Title: wsp-1 (WASP (Actin cytoskeleton modulator) homolog) in Caenorhabditis elegans

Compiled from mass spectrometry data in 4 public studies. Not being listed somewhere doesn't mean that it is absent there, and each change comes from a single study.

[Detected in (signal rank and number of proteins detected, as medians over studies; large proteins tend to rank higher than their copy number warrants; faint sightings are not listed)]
  young adult; no. 2900 of 5200 (2 studies, 2800 to 2900)
  whole organism; no. 3700 of 5300 (1 study)

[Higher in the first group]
  whole adult Caenorhabditis elegans worms fed E. coli HT115 | tif-1A RNAi vs control RNAi at adult day 12 | 1.5× (n=5)

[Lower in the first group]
  whole adult Caenorhabditis elegans worms fed E. coli HT115 | adult day 12 vs adult day 2, both control RNAi | 1.5× (n=5)